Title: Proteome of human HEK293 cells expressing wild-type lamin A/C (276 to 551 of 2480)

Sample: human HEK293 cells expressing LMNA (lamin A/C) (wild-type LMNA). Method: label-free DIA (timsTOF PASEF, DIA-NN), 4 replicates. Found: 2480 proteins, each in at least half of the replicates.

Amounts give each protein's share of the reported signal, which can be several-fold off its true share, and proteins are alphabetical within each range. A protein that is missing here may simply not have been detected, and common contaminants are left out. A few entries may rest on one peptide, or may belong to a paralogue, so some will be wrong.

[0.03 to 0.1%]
Alanine--tRNA ligase, cytoplasmic (AARS1); Acyl-CoA-binding domain-containing protein 6 (ACBD6); Acyl-CoA-binding domain-containing protein 7 (ACBD7); Apoptotic chromatin condensation inducer in the nucleus (ACIN1); Adenylate kinase 2, mitochondrial (AK2); A-kinase anchor protein 12 (AKAP12); Ankyrin repeat and KH domain-containing protein 1 (ANKHD1); Annexin A5 (ANXA5); Apoptosis inhibitor 5 (API5); Rho GDP-dissociation inhibitor 1 (ARHGDIA); ADP-ribosylation factor-like protein 2-binding protein (ARL2BP); ASNSD1 upstream open reading frame protein (ASDURF); ATP synthase F(1) complex subunit beta, mitochondrial (ATP5F1B); ATPase inhibitor, mitochondrial (ATP5IF1); BRISC and BRCA1-A complex member 1 (BABAM1); Bcl-2-associated transcription factor 1 (BCLAF1); Biorientation of chromosomes in cell division protein 1 (BOD1); BSD domain-containing protein 1 (BSDC1); Transcription factor BTF3 (BTF3); Protein C10 (C12orf57); Leydig cell tumor 10 kDa protein homolog (C19orf53); Uncharacterized protein C1orf122 (C1orf122); UPF0690 protein C1orf52 (C1orf52); Caspase activity and apoptosis inhibitor 1 (CAAP1); Cell adhesion molecule 4 (CADM4).
Caldesmon (CALD1); Caprin-1 (CAPRIN1); F-actin-capping protein subunit alpha-1 (CAPZA1); F-actin-capping protein subunit alpha-2 (CAPZA2); Calcium-regulated heat-stable protein 1 (CARHSP1); Coiled-coil domain-containing protein 32 (CCDC32); Coiled-coil domain-containing protein 43 (CCDC43); Coiled-coil domain-containing protein 50 (CCDC50); Coiled-coil domain-containing protein 97 (CCDC97); Copper chaperone for superoxide dismutase (CCS); T-complex protein 1 subunit beta (CCT2); CD2-associated protein (CD2AP); CD2 antigen cytoplasmic tail-binding protein 2 (CD2BP2); CD44 antigen (CD44); Cadherin-2 (CDH2); Centrin-2 (CETN2); Cilia- and flagella-associated protein 36 (CFAP36); Chromodomain-helicase-DNA-binding protein 9 (CHD9); Calcium homeostasis endoplasmic reticulum protein (CHERP); Charged multivesicular body protein 4a (CHMP4A); Charged multivesicular body protein 4b (CHMP4B); Anamorsin (CIAPIN1); Cytoskeleton-associated protein 4 (CKAP4); Cx9C motif-containing protein 4 (CMC4); Calponin-3 (CNN3).
Protein canopy homolog 3 (CNPY3); Protein canopy homolog 4 (CNPY4); Cytochrome c oxidase assembly factor 4 homolog, mitochondrial (COA4); Cytochrome c oxidase assembly factor 6 homolog (COA6); Cytochrome c oxidase subunit 4 isoform 1, mitochondrial (COX4I1); Carboxypeptidase D (CPD); Cyclic AMP-responsive element-binding protein 1 (CREB1); Crk-like protein (CRKL); Rootletin (CROCC); Cysteine and glycine-rich protein 1 (CSRP1); Beta-catenin-interacting protein 1 (CTNNBIP1); Spliceosome-associated protein CWC15 homolog (CWC15); Probable ATP-dependent RNA helicase DDX17 (DDX17); ATP-dependent RNA helicase DDX3X (DDX3X); Protein DEK (DEK); Density-regulated protein (DENR); ATP-dependent RNA helicase A (DHX9); Dihydrolipoyl dehydrogenase, mitochondrial (DLD); Protein dpy-30 homolog (DPY30); Protein Dr1 (DR1); Desmoglein-2 (DSG2); Elongation factor 1-gamma (EEF1G); EF-hand domain-containing protein D2 (EFHD2); Eukaryotic translation initiation factor 3 subunit I (EIF3I); Eukaryotic initiation factor 4A-I (EIF4A1).
Eukaryotic initiation factor 4A-III (EIF4A3); Elongin-B (ELOB); Elongin-C (ELOC); Emerin (EMD); Transcription and mRNA export factor ENY2 (ENY2); Endogenous retrovirus group K member 19 Pro protein (ERVK-19/ERVK-25/ERVK-6); Ezrin (EZR); Myelin-associated neurite-outgrowth inhibitor (FAM168B); Adrenodoxin, mitochondrial (FDX1); Pre-mRNA 3'-end-processing factor FIP1 (FIP1L1); Peptidyl-prolyl cis-trans isomerase FKBP10 (FKBP10); Peptidyl-prolyl cis-trans isomerase FKBP1A (FKBP1A); Peptidyl-prolyl cis-trans isomerase FKBP9 (FKBP9); Flotillin-1 (FLOT1); Flotillin-2 (FLOT2); FLYWCH family member 2 (FLYWCH2); Far upstream element-binding protein 1 (FUBP1); RNA-binding protein FUS (FUS); Neutral alpha-glucosidase AB (GANAB); DNA replication complex GINS protein PSF3 (GINS3); Glutaredoxin-related protein 5, mitochondrial (GLRX5); Glia maturation factor beta (GMFB); Golgin subfamily A member 2 (GOLGA2); Glucose-6-phosphate isomerase (GPI); Growth factor receptor-bound protein 2 (GRB2).
Progranulin (GRN); Transcription initiation factor IIA subunit 1 (GTF2A1); Histone H1.3 (H1-3); Heme-binding protein 2 (HEBP2); Adenosine 5'-monophosphoramidase HINT2 (HINT2); HIRA-interacting protein 3 (HIRIP3); High mobility group protein B3 (HMGB3); Heterogeneous nuclear ribonucleoprotein A3 (HNRNPA3); Heterogeneous nuclear ribonucleoproteins C1/C2 (HNRNPC); Heterogeneous nuclear ribonucleoprotein H (HNRNPH1); Heterogeneous nuclear ribonucleoprotein U-like protein 1 (HNRNPUL1); Heat shock 70 kDa protein 4 (HSPA4); Heat shock protein 105 kDa (HSPH1); NF-kappa-B essential modulator (IKBKG); Alpha-ketoglutarate dehydrogenase component 4 (KGD4); Kinesin-like protein KIF23 (KIF23); Importin subunit beta-1 (KPNB1); Keratin, type I cytoskeletal 18 (KRT18); Keratin, type II cytoskeletal 8 (KRT8); Kinectin (KTN1); Lysosome-associated membrane glycoprotein 2 (LAMP2); L-lactate dehydrogenase B chain (LDHB); RNA polymerase-associated protein LEO1 (LEO1); Galectin-3-binding protein (LGALS3BP); Lon protease homolog, mitochondrial (LONP1).
Leucine-rich repeat flightless-interacting protein 1 (LRRFIP1); U6 snRNA-associated Sm-like protein LSm8 (LSM8); Putative RNA-binding protein Luc7-like 2 (LUC7L2); Lysosomal alpha-mannosidase (MAN2B1); Mesencephalic astrocyte-derived neurotrophic factor (MANF); Microtubule-associated protein 1B (MAP1B); Mitogen-activated protein kinase 1 (MAPK1); MARCKS-related protein (MARCKSL1); Matrin-3 (MATR3); Multiple coagulation factor deficiency protein 2 (MCFD2); Malate dehydrogenase, mitochondrial (MDH2); Male-enhanced antigen 1 (MEA1); Mediator of RNA polymerase II transcription subunit 29 (MED29); Microfibrillar-associated protein 1 (MFAP1); Protein AF1q (MLLT11); Protein LYRIC (MTDH); Myosin-9 (MYH9); Myosin regulatory light chain 12B (MYL12B/MYL12A); Myosin light chain 3 (MYL3); NADH dehydrogenase [ubiquinone] iron-sulfur protein 6, mitochondrial (NDUFS6); Negative elongation factor E (NELFE); Nucleoside diphosphate kinase A (NME1); Putative nucleoside diphosphate kinase (NME2P1); Nucleolar and coiled-body phosphoprotein 1 (NOLC1); Non-POU domain-containing octamer-binding protein (NONO).
28S rRNA (cytosine(4447)-C(5))-methyltransferase (NOP2); Nucleoplasmin-3 (NPM3); Nuclear migration protein nudC (NUDC); NudC domain-containing protein 2 (NUDCD2); FMR1-interacting protein NUFIP2 (NUFIP2); Nuclear transport factor 2 (NUTF2); Platelet-activating factor acetylhydrolase IB subunit alpha1 (PAFAH1B3); Bifunctional phosphoribosylaminoimidazole carboxylase/phosphoribosylaminoimidazole succinocarboxamide synthetase (PAICS); Poly [ADP-ribose] polymerase 1 (PARP1); Protein PBDC1 (PBDC1); Protein-L-isoaspartate(D-aspartate) O-methyltransferase (PCMT1); Protein disulfide-isomerase A4 (PDIA4); Protein disulfide-isomerase A6 (PDIA6); Prefoldin subunit 5 (PFDN5); Phosphoglycerate mutase 1 (PGAM1); Phosphoglycerate kinase 1 (PGK1); Phosphorylated adapter RNA export protein (PHAX); 14 kDa phosphohistidine phosphatase (PHPT1); Pyruvate kinase PKM (PKM); DNA-directed RNA polymerase I subunit RPA34 (POLR1G); DNA-directed RNA polymerase I subunit RPA12 (POLR1H); DNA-directed RNA polymerase II subunit RPB3 (POLR2C); DNA-directed RNA polymerase II subunit RPB9 (POLR2I); DNA-directed RNA polymerase II subunit GRINL1A, isoforms 4/5 (POLR2M); Inorganic pyrophosphatase (PPA1).
Peptidyl-prolyl cis-trans isomerase A-like 4E (PPIAL4E/PPIAL4H/PPIAL4C/…); Peptidyl-prolyl cis-trans isomerase D (PPID); Peptidyl-prolyl cis-trans isomerase H (PPIH); Periplakin (PPL); Protein phosphatase 1B (PPM1B); E3 ubiquitin-protein ligase PPP1R11 (PPP1R11); Proline-rich protein PRCC (PRCC); Thioredoxin-dependent peroxide reductase, mitochondrial (PRDX3); Peroxiredoxin-4 (PRDX4); Proline-rich protein 36 (PRR36); PC4 and SFRS1-interacting protein (PSIP1); Proteasome subunit beta type-1 (PSMB1); Proteasome activator complex subunit 3 (PSME3); Polypyrimidine tract-binding protein 1 (PTBP1); Rab GTPase-binding effector protein 2 (RABEP2); Guanine nucleotide exchange factor MSS4 (RABIF); UV excision repair protein RAD23 homolog A (RAD23A); UV excision repair protein RAD23 homolog B (RAD23B); GTP-binding nuclear protein Ran (RAN); Ran-binding protein 3 (RANBP3); Ras-related protein Rap-1b (RAP1B/RAP1A); Histone-binding protein RBBP4 (RBBP4); RNA-binding protein 8A (RBM8A); RNA 3'-terminal phosphate cyclase-like protein (RCL1); Ribonuclease T2 (RNASET2).
E3 ubiquitin-protein ligase RNF181 (RNF181); RNA-binding protein with serine-rich domain 1 (RNPS1); Large ribosomal subunit protein uL16 (RPL10); Large ribosomal subunit protein uL11 (RPL12); Large ribosomal subunit protein eL13 (RPL13); Large ribosomal subunit protein uL23 (RPL23A); Large ribosomal subunit protein uL24 (RPL26); Large ribosomal subunit protein eL33 (RPL35A); Large ribosomal subunit protein uL4 (RPL4); Small ribosomal subunit protein eS17 (RPS17); Small ribosomal subunit protein uS13 (RPS18); Small ribosomal subunit protein eS1 (RPS3A); Ribosomal protein S6 kinase alpha-4 (RPS6KA4); Small ribosomal subunit protein eS7 (RPS7); RRP15-like protein (RRP15); RWD domain-containing protein 1 (RWDD1); Protein S100-A11 (S100A11); Scaffold attachment factor B1 (SAFB); Serine--tRNA ligase, cytoplasmic (SARS1); Short coiled-coil protein (SCOC); Sterol carrier protein 2 (SCP2); 45 kDa calcium-binding protein (SDF4); Splicing factor 3B subunit 1 (SF3B1); Splicing factor 3B subunit 2 (SF3B2); Splicing factor 3B subunit 5 (SF3B5).
Splicing factor, proline- and glutamine-rich (SFPQ); Endophilin-A2 (SH3GL1); SAFB-like transcription modulator (SLTM); Small acidic protein (SMAP); Synaptosomal-associated protein 23 (SNAP23); Synaptosomal-associated protein 29 (SNAP29); Alpha-synuclein (SNCA); U1 small nuclear ribonucleoprotein 70 kDa (SNRNP70); Superoxide dismutase [Cu-Zn] (SOD1); Kinetochore protein Spc24 (SPC24); Spectrin alpha chain, non-erythrocytic 1 (SPTAN1); Sorcin (SRI); Spermidine synthase (SRM); Signal recognition particle 9 kDa protein (SRP9); Serine/arginine repetitive matrix protein 2 (SRRM2); Serine/arginine-rich splicing factor 10 (SRSF10); Serine/arginine-rich splicing factor 7 (SRSF7); Single-stranded DNA-binding protein, mitochondrial (SSBP1); Microtubule nucleation factor SSNA1 (SSNA1); Protein SGT1 homolog (SUGT1); Transcription elongation factor SPT4 (SUPT4H1); Synapse-associated protein 1 (SYAP1); Heterogeneous nuclear ribonucleoprotein Q (SYNCRIP); Transforming acidic coiled-coil-containing protein 3 (TACC3); Telomeric repeat-binding factor 2-interacting protein 1 (TERF2IP).
Mitochondrial import inner membrane translocase subunit Tim8 A (TIMM8A); Mitochondrial import inner membrane translocase subunit Tim8 B (TIMM8B); Mitochondrial import inner membrane translocase subunit Tim9 (TIMM9); Transketolase (TKT); Thymosin beta-15A (TMSB15A/TMSB15B); Trophoblast glycoprotein (TPBG); Tumor protein D54 (TPD52L2); Nucleoprotein TPR (TPR); Translationally-controlled tumor protein (TPT1); Transcription intermediary factor 1-beta (TRIM28); Telomerase RNA component interacting RNase (TRIR); U5 small nuclear ribonucleoprotein TSSC4 (TSSC4); (E3-independent) E2 ubiquitin-conjugating enzyme (UBE2O); Ubiquitin-conjugating enzyme E2 variant 2 (UBE2V2); UBX domain-containing protein 1 (UBXN1); Ubiquitin carboxyl-terminal hydrolase isozyme L3 (UCHL3); Vesicle-associated membrane protein-associated protein B/C (VAPB); Prefoldin subunit 3 (VBP1); X-ray repair cross-complementing protein 5 (XRCC5); Transcriptional coactivator YAP1 (YAP1); Y-box-binding protein 1 (YBX1); Y-box-binding protein 3 (YBX3); YTH domain-containing family protein 2 (YTHDF2); 14-3-3 protein epsilon (YWHAE); Zinc finger protein 428 (ZNF428).
Zinc finger protein ZPR1 (ZPR1).